Title: Wasl Actin nucleation-promoting factor WASL in Mus musculus

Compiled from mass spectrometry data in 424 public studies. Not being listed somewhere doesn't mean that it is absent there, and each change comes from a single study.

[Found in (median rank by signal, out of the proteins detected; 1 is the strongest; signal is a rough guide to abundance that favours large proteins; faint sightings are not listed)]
  kidney glomerulus	rank 720 of 8800 (1 study)
  lung adenocarcinoma cells	rank 660 of 5500 (1 study)
  liver endothelial cells	rank 860 of 4100 (1 study)
  oocytes	rank 830 of 3600 (4 studies, 670 to 1300)
  glomeruli	rank 1400 of 9700 (1 study)
  pancreatic cancer cells	rank 1200 of 7100 (1 study)
  midbrain	rank 1000 of 5100 (1 study)
  late 2-cell embryo	rank 1200 of 5200 (2 studies, 1100 to 1300)
  superior mesenteric artery	rank 830 of 2400 (1 study)
  late 1-cell embryo	rank 1200 of 5200 (2 studies, 1200 to 1300)
  cancer-associated fibroblasts	rank 1400 of 5500 (1 study)
  iKras PDAC cells	rank 1300 of 5100 (1 study)
  nucleus accumbens	rank 1400 of 5400 (1 study)
  intestine	rank 1700 of 7600 (3 studies, 1200 to 2100)
  thalamus	rank 1900 of 8800 (1 study)
  MII oocytes	rank 1400 of 5200 (2 studies, 1400 to 1500)
  striatum	rank 1500 of 5400 (8 studies, middle half 1300 to 1700)
  intestinal epithelial cells	rank 1700 of 7300 (1 study)
  lung fibroblasts	rank 1800 of 7100 (1 study)
  blastocyst	rank 1400 of 4400 (3 studies, 1200 to 1500)
  lung tumor-derived cells	rank 920 of 1800 (1 study)
  large intestine	rank 1900 of 7300 (1 study)
  hippocampal CA pyramidal cell layer	rank 1400 of 3800 (1 study)
  hippocampus	rank 1500 of 4400 (38 studies, middle half 1100 to 1800)
  frontal cortex	rank 1700 of 5400 (2 studies)
  liver sinusoidal endothelial cells	rank 1900 of 6500 (1 study)
  cortex	rank 1500 of 4200 (3 studies, 910 to 2200)
  small cell lung cancer cells	rank 1800 of 5700 (1 study)
  glomerulus	rank 1500 of 4200 (5 studies, 540 to 2400)
  thoracic aorta	rank 2100 of 7900 (1 study)
  Neuro-2a cells	rank 2000 of 6900 (3 studies, 1500 to 3100)
  B16 cells	rank 1800 of 5600 (1 study)
  forebrain excitatory neurons	rank 1700 of 4700 (1 study)
  medial prefrontal cortex	rank 1200 of 2400 (1 study)
  cerebral cortex	rank 1900 of 5600 (12 studies, middle half 1500 to 2200)
  testis	rank 2000 of 6600 (6 studies, 1300 to 3200)
  cerebellum	rank 1900 of 5700 (8 studies, middle half 1900 to 2200)
  inhibitory forebrain neurons	rank 1600 of 3800 (1 study)
  tenocytes	rank 2000 of 6200 (1 study)
  lung	rank 1900 of 5700 (18 studies, middle half 1900 to 2100)
  sciatic nerve	rank 1900 of 5500 (6 studies, 1400 to 2800)
  ML-1 cells	rank 2200 of 7000 (1 study)
  cortical neurons (Mus musculus with West Nile virus)	rank 1800 of 4800 (1 study)
  cortical neurons	rank 2000 of 6000 (5 studies, 1500 to 4100)
  brain	rank 1900 of 5000 (40 studies, middle half 1500 to 2200)
  prefrontal cortex	rank 2000 of 5600 (4 studies, 1300 to 2600)
  hypothalamus	rank 2100 of 6200 (6 studies, 690 to 2400)
  dentate gyrus granule cell layer	rank 1600 of 3700 (1 study)
  hepatoma cells	rank 2500 of 8600 (1 study)
  neural stem cells	rank 2100 of 6000 (2 studies, 1800 to 2500)
  pancreatic epithelial cells	rank 2000 of 5400 (1 study)
  olfactory bulb	rank 2000 of 5200 (2 studies, 1900 to 2100)
  mesangial cells	rank 1600 of 3500 (1 study)
  AML12 cells	rank 1800 of 4100 (3 studies, 1700 to 2100)
  Hepa 1-6 cells	rank 2200 of 6100 (2 studies, 1900 to 2400)
  embryo	rank 2100 of 5400 (2 studies, 1400 to 2800)
  tendon	rank 1700 of 3600 (1 study)
  C2C12 cells	rank 2200 of 6100 (2 studies, 2000 to 2400)
  skin fibroblasts	rank 2100 of 5400 (1 study)
  B16-F10 cells	rank 2500 of 7400 (1 study)
  corpus callosum	rank 2100 of 5100 (2 studies)
  glomerular endothelial cells	rank 1800 of 4000 (1 study)
  gonadal adipose tissue	rank 2300 of 6400 (1 study)
  LLC cells	rank 2200 of 5500 (1 study)
  colon epithelial cells	rank 2400 of 6800 (3 studies, 2200 to 3500)
  lung tumor	rank 2100 of 5000 (2 studies, 1600 to 2600)
  microglia	rank 2600 of 7800 (2 studies, 1600 to 3700)
  spermatocytes	rank 2500 of 7000 (1 study)
  peripheral nerve	rank 1600 of 2900 (1 study)
  mini-oocytes	rank 2300 of 6000 (1 study)
  intestinal crypts	rank 1900 of 4100 (1 study)
  colon	rank 2400 of 6100 (6 studies, 1000 to 2800)
  bEnd.3 cells	rank 2200 of 5300 (2 studies, 1900 to 2500)
  retina	rank 2200 of 5300 (6 studies, 870 to 4500)
  spermatogonia	rank 2400 of 5900 (2 studies, 1700 to 3000)
  muscle stem cells	rank 2400 of 5900 (2 studies, 2100 to 2600)
  NIH-3T3 cells	rank 2200 of 4900 (7 studies, 1100 to 3600)
  visceral adipose tissue	rank 2500 of 6300 (2 studies, 2000 to 2900)
  full-grown oocytes	rank 1500 of 2200 (1 study)
  cecum	rank 2000 of 4200 (1 study)
  primary neurons	rank 3000 of 9200 (1 study)
  embryonic stem cells	rank 2300 of 5500 (16 studies, middle half 2200 to 2600)
  stomach	rank 2700 of 7700 (3 studies, 2400 to 2800)
  cardiac outflow tract	rank 2500 of 6200 (1 study)
  subcutaneous adipose tissue	rank 3000 of 8700 (1 study)
  alveolar type 2 cells	rank 1900 of 3700 (1 study)
  head	rank 2400 of 5800 (1 study)
  ovary	rank 2900 of 7900 (1 study)
  pancreas	rank 2800 of 7400 (2 studies, 2600 to 3000)
  hippocampal neurons	rank 2800 of 7300 (2 studies, 2000 to 3500)
  embryonic fibroblasts	rank 2600 of 6400 (20 studies, middle half 2400 to 3300)
  jejunum	rank 2700 of 6700 (2 studies, 1600 to 3800)
  posterior presomitic mesoderm	rank 2900 of 7400 (1 study)
  neuroblastoma tumor	rank 3000 of 8200 (2 studies, 2600 to 3500)
  colon epithelium (Mus musculus with Citrobacter rodentium)	rank 2700 of 6300 (1 study)
  kidney	rank 2800 of 6600 (13 studies, middle half 2400 to 3300)
  pluripotent stem cells	rank 2800 of 7000 (1 study)
  MPC3 cells	rank 1700 of 2500 (1 study)
  brainstem	rank 2400 of 5000 (2 studies, 1900 to 2900)
  neocortex	rank 2500 of 5100 (1 study)
  ileum	rank 2700 of 6100 (1 study)
  Paneth cells	rank 2300 of 4600 (1 study)
  E0771 cells	rank 2700 of 6000 (1 study)
  anterior presomitic mesoderm	rank 3000 of 7500 (1 study)
  muscle-tendon junction	rank 2100 of 3400 (1 study)
  liver	rank 2600 of 5400 (56 studies, middle half 2200 to 3000)
  pancreatic islets	rank 3000 of 7200 (4 studies, 2800 to 5200)
  ventral tegmental area	rank 2000 of 3200 (1 study)
  subcutaneous white adipose tissue	rank 2800 of 6100 (3 studies, 2100 to 3800)
  LM3 cells	rank 2700 of 5800 (1 study)
  MIN6 cells	rank 3300 of 8300 (1 study)
  pancreatic cancer organoids	rank 2600 of 5100 (1 study)
  small intestine epithelium	rank 2400 of 4200 (2 studies, 1600 to 3100)
  right ventricle	rank 2500 of 4900 (3 studies, 2200 to 3400)
  brain endothelial cells	rank 2900 of 6400 (2 studies, 2400 to 3400)
  somites	rank 3200 of 7500 (1 study)
  spinal cord stem cell cultures	rank 2600 of 4900 (1 study)
  proximal colon	rank 2800 of 5900 (1 study)
  neural retina	rank 2900 of 6200 (2 studies, 2700 to 3100)
  Paneth cells (Mus musculus with Salmonella enterica)	rank 2500 of 4600 (1 study)
  sublingual gland	rank 2300 of 3900 (1 study)
  fibroblasts	rank 3300 of 7900 (1 study)
  skeletal muscle	rank 2600 of 5100 (4 studies, 1700 to 3800)
  MH22a cells	rank 2900 of 6300 (1 study)
  nucleus pulposus	rank 2400 of 4300 (1 study)
  paw skin	rank 3100 of 6900 (2 studies, 2800 to 3400)
  distal colon	rank 2900 of 6000 (1 study)
  NSC-34 cells	rank 3000 of 6300 (1 study)
  embryonic cerebral cortex	rank 3000 of 6200 (2 studies, 2300 to 3600)
  right atrium	rank 2800 of 5500 (2 studies, 2200 to 3400)
  pelvis	rank 2900 of 6100 (1 study)
  embryo head	rank 3300 of 7400 (1 study)
  spinal cord	rank 2200 of 3300 (3 studies, 1700 to 2500)
  aorta	rank 2600 of 4600 (2 studies, 2100 to 3200)
  granulosa cells	rank 2200 of 3200 (1 study)
  NCU10K cells	rank 2300 of 3600 (1 study)
  left atrium	rank 2800 of 5300 (2 studies, 2300 to 3400)
  adipose tissue	rank 3200 of 6500 (1 study)
  CLU177 cells	rank 2500 of 4100 (1 study)
  heart left ventricle	rank 2800 of 5100 (2 studies, 2500 to 3200)
  heart	rank 2800 of 4800 (9 studies, middle half 2100 to 3100)
  brown adipose tissue	rank 3100 of 6000 (4 studies, 2600 to 4100)
  submandibular gland	rank 2500 of 3900 (1 study)
  hepatocytes	rank 3600 of 7700 (2 studies, 3500 to 3600)
  dorsal root ganglion	rank 3600 of 7900 (3 studies, 3000 to 3600)
  spinal cord neural stem cells	rank 3000 of 5400 (1 study)
  intestinal organoids	rank 3000 of 5300 (2 studies, 2600 to 3300)
  kidney medullary cells	rank 2700 of 4200 (1 study)
  cultured hippocampal neurons	rank 2700 of 4400 (1 study)
  cortical astrocytes	rank 3300 of 6500 (1 study)
  Pfa1 cells	rank 2700 of 4100 (1 study)
  primary hepatocytes	rank 2900 of 4900 (2 studies, 2500 to 3400)
  left ventricle	rank 2900 of 4900 (4 studies, 2200 to 3600)
  podocytes	rank 3100 of 5500 (2 studies, 1500 to 4700)
  cortico-hippocampal neurons	rank 2700 of 4000 (1 study)
  astrocytes	rank 3500 of 6800 (2 studies, 3100 to 3900)
  immortalized bone marrow-derived macrophages	rank 2800 of 4400 (1 study)
  thymus	rank 3800 of 8000 (1 study)
  mIMCD-3 cells	rank 3100 of 5100 (2 studies, 2700 to 3400)
  pericytes	rank 3000 of 5000 (1 study)
  gastruloids	rank 3100 of 5000 (1 study)
  kidney tubules	rank 3400 of 6100 (2 studies, 3300 to 3400)
  epididymal white adipose tissue	rank 3500 of 6200 (3 studies, 2600 to 4100)
  CGR8 cells	rank 3500 of 6000 (1 study)
  forebrain	rank 3900 of 7600 (1 study)
  N9 microglia	rank 3600 of 6300 (1 study)
  bone marrow-derived macrophages	rank 3700 of 6500 (3 studies, 3300 to 5100)
  retinal progenitor cells	rank 3200 of 4700 (1 study)
  small intestine	rank 3600 of 6000 (2 studies, 2700 to 4600)
  cultured microglia	rank 3900 of 7000 (1 study)
  gonadal white adipocytes	rank 4200 of 7600 (1 study)
  primary myoblasts	rank 3800 of 6000 (1 study)
  RAW264.7 cells	rank 3700 of 5500 (2 studies, 3200 to 4200)
  spleen	rank 4600 of 8200 (6 studies, 2500 to 5800)
  J774A.1 cells	rank 3900 of 5900 (1 study)
  mast cells	rank 4100 of 6600 (1 study)
  BV-2 cells	rank 4700 of 8100 (1 study)
  diaphragm	rank 4100 of 6100 (1 study)
  CD8+ T cells	rank 4900 of 7800 (2 studies, 4300 to 5500)
  peritoneal macrophages	rank 4700 of 6800 (1 study)
  IMG microglial cells	rank 5300 of 8100 (1 study)
  spinal cord macrophages	rank 5800 of 8400 (1 study)

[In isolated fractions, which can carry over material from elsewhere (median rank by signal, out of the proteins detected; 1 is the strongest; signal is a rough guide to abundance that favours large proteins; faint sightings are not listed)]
  lung, nuclear extract	rank 220 of 7400 (1 study)
  liver, nuclear extract	rank 410 of 6500 (1 study)
  brain, RNA-bound proteins (XRNAX)	rank 130 of 670 (1 study)
  kidney, nuclear extract	rank 440 of 7200 (1 study)
  hippocampus, cytosol	rank 670 of 7800 (1 study)
  cerebral cortex, cytosol	rank 1000 of 8200 (1 study)
  hippocampus, synaptosomes	rank 1100 of 6600 (2 studies)
  cerebral cortex, synaptosomes	rank 1300 of 8100 (1 study)
  hippocampus, P2 membrane fraction	rank 800 of 2900 (1 study)
  striatum, synaptosomes	rank 1600 of 7800 (1 study)
  C2C12 cells, cytoplasm	rank 2100 of 6900 (1 study)
  cerebral cortex, synaptoneurosomes	rank 2300 of 8600 (1 study)

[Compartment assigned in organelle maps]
  cytoplasm	liver

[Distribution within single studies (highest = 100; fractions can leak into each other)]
  cultured microglia 100, BV-2 cells 63, microglia 12
  brain 100, lung 82, liver 72, large intestine 61, down to bone marrow 15
  fractions of 4T1 cells: small extracellular vesicles 100, large extracellular vesicles 68, blebbisomes 56, motile vesicles 46, down to 2800 g pellet 43

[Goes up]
  primary B cells from mouse lymph nodes; MYCi361 vs untreated, both activated: 2.1x (n=3)
  myelin purified from brains of mice; Fa2h knockout vs wild type, at 13 months of age: 1.9x (n=3)
  brain of C57BL/6J mice; 4 weeks vs 1 week of age: 2.2x (n=9)
  primary CD4+ T cells from mice transduced with a Foxk1 vector vs primary CD4+ T cells from mice transduced with an empty vector; FOXK1 overexpression vs empty vector, both activated with CD3/CD28 for 48 h: 1.5x (n=4)
  activated OT-1 CD8 T cells expanded in culture from mouse lymph nodes, fixed and sorted by cell cycle phase; G2 and M phase vs late G1 phase: 2.3x (n=3)
  inguinal white adipose tissue of adult male C57BL/6J mice; high-fat diet-induced obesity vs chow-fed control: 1.7x (n=5)
  MutuDC dendritic cell line from mouse; CpG vs mock: 2x (n=3)
  sorted male germ cells from mouse testis; round spermatids vs late diplotene spermatocytes: 1.7x (n=3)
  subcutaneous white adipose tissue of adult male C57BL/6 mice; high-fat diet vs control diet: 1.8x (n=6)

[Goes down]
  EpCAM+ colonic epithelial cells sorted from distal colon of C57BL/6 mice; wild-type C. rodentium-attached cells (6 dpi) vs uninfected: 1.7x (n=3)
  EpCAM+ colonic epithelial cells sorted from distal colon of C57BL/6 mice; CRM12 C. rodentium-attached cells (6 dpi) vs uninfected: 2.2x (n=3)
  EpCAM+ colonic epithelial cells sorted from distal colon of C57BL/6 mice; C. rodentium-attached vs non-attached cells, CRM12 infection at 6 dpi: 1.4x (n=3)
  mouse embryonic fibroblasts and early iPSC colonies during reprogramming with Yamanaka factors; CYLD-deficient vs wild-type, day 3 of reprogramming: 2.3x (n=3)
  mouse embryonic fibroblasts and early iPSC colonies during reprogramming with Yamanaka factors; CYLD-deficient vs wild-type, day 4 of reprogramming: 2x (n=3)
  intestinal epithelial cells isolated from the colon of mice; wild-type Citrobacter rodentium infection vs uninfected: 1.4x (n=2)
  CD11b-positive microglia isolated from cerebrum of mice; APP NL-G-F knock-in vs wild type, 12 months old: 3x (n=3)
  mouse NIH-3T3 fibroblasts; valinomycin with oleic acid vs valinomycin alone: 1.7x (n=3)
  sorted male germ cells from mouse testis; zygotene vs leptotene spermatocytes: 2.2x (n=3)

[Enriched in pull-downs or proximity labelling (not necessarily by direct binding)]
  streptavidin pull-downs of biotinylated proteins from cortex of adult mice with astrocyte-specific AAV expression; astrocyte TurboID pull-down vs tdTomato control pull-down, both PBS-injected: 3.1x (n=3)
  streptavidin pull-downs of biotinylated proteins from cortex of adult mice with astrocyte-specific AAV expression; astrocyte TurboID pull-down vs tdTomato control pull-down, both LPS-injected: 3.6x (n=3)
  immunoprecipitates from the cytoplasmic fraction of mouse B16 melanoma cells; anti-EZH2 pull-down vs IgG control: quantified only in EZH2 IP (n=3)
  streptavidin pull-downs from brainstem of adult mice; TH-Cre;Rosa26-TurboID biotinylated-protein pull-down vs wild-type without TurboID: 5.2x (n=3)
  streptavidin pull-downs from cortex of adult mice; Camk2a-TurboID neuron pull-down vs no-TurboID control pull-down: 11x (n=3)
  GFP-Trap pull-downs from N-WASP CRISPR knockout mouse KPC pancreatic cancer cells stably expressing GFP or GFP-N-WASP; GFP-N-WASP pull-down vs GFP alone, both unstimulated for 15 min: 89x (n=3)
  GFP-Trap pull-downs from N-WASP CRISPR knockout mouse KPC pancreatic cancer cells stably expressing GFP or GFP-N-WASP; GFP-N-WASP pull-down vs GFP alone, both unstimulated for 60 min: 74x (n=3)
  GFP-Trap pull-downs from N-WASP CRISPR knockout mouse KPC pancreatic cancer cells stably expressing GFP or GFP-N-WASP; GFP-N-WASP pull-down vs GFP alone, both stimulated with LPA for 15 min: 110x (n=3)
  GFP-Trap pull-downs from N-WASP CRISPR knockout mouse KPC pancreatic cancer cells stably expressing GFP or GFP-N-WASP; GFP-N-WASP pull-down vs GFP alone, both stimulated with LPA for 60 min: 87x (n=3)
  chromatin immunoprecipitates from formaldehyde-crosslinked lung of C57BL/6N mice; HOXA5 pull-down vs IgG control: quantified only in HOXA5 (n=4)
  streptavidin pull-downs from plantar paw skin of adult mice fed biotin water; Advillin-Cre TurboID vs Cre-negative control, both given biotin water: 2.1x (n=9)
  streptavidin pull-downs from somatosensory cortex of Sim1-Cre mice (layer 5 PT neurons); PSD-targeted TurboID vs no TurboID: 2.2x (n=2)

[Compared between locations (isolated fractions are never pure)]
  extracellular vesicles from mouse 4T1 breast cancer cells; MoVes vs small EVs: 1.9x lower (n=3)
  extracellular vesicles from mouse 4T1 breast cancer cells; MoVes vs large EVs: 1.7x lower (n=3)
  Mus musculus; isolated brain endothelial cells vs full brain tissue: 2.6x lower (n=4)
  Mus musculus; kidney vs brain: 1.6x lower (n=2)
  Mus musculus; liver vs brain: 1.6x lower (n=2)
  Mus musculus nuclear extract; lung vs liver, ZT7: 1.8x higher (n=3)
  mouse neural stem cells; nucleus vs cytosol: 1.7x lower (n=4)

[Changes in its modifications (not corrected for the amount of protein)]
  S426 phosphorylation (Q91YD9): mouse NMuMG mammary epithelial cells stably expressing the indicated construct; Fgfr2 lacking exon 18 overexpression vs GFP: 1.6x lower (n=4)
  S426 phosphorylation (Q91YD9): mouse NMuMG mammary epithelial cells stably expressing the indicated construct; Fgfr2 lacking exon 18 vs full-length Fgfr2: 1.6x lower (n=4)
  S426 phosphorylation (Q91YD9): mouse NMuMG mammary epithelial cells stably expressing the indicated construct; Fgfr2 lacking exon 18 fused to Bicc1 vs full-length Fgfr2 fused to Bicc1: 2x lower (n=3)
  Y253 phosphorylation (Q91YD9): mouse 3T3-L1 adipocytes differentiated in culture; TNF vs untreated, both insulin-stimulated: 2.7x lower (n=4)
  Y253 phosphorylation (Q91YD9): mouse 3T3-L1 adipocytes differentiated in culture; TNF vs untreated, both unstimulated: 2.5x lower (n=4)
  Y253 phosphorylation (Q91YD9): liver of mice; partial hepatectomy vs control: 1.9x higher (n=7)
  Y253 phosphotyrosine (Q91YD9): mouse NMuMG mammary epithelial cells stably expressing the indicated construct; Fgfr2 lacking exon 18 vs full-length Fgfr2: 4.1x lower (n=3)